2'-Deoxyinosine 5'-monophosphate

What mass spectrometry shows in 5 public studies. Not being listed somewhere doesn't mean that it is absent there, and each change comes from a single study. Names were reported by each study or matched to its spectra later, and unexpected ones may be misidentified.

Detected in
  mother bulb (Corydalis yanhusuo) — 1 study
  son bulb (Corydalis yanhusuo) — 1 study
  fruit (Eriobotrya japonica) — 1 study
  flag leaf (Oryza sativa) — 1 study

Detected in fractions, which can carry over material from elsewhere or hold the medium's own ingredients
  egg, polar extract (Apis mellifera) — 1 study

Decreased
  colorectal cancer vs healthy controls — human feces — 5.3x (n=30)
  maturity period vs expansion period — mother bulbs of field-grown Corydalis yanhusuo — 3.4x (n=3)

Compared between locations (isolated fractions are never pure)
  son bulb vs mother bulb, maturity period — Corydalis yanhusuo — 2.9x higher (n=3)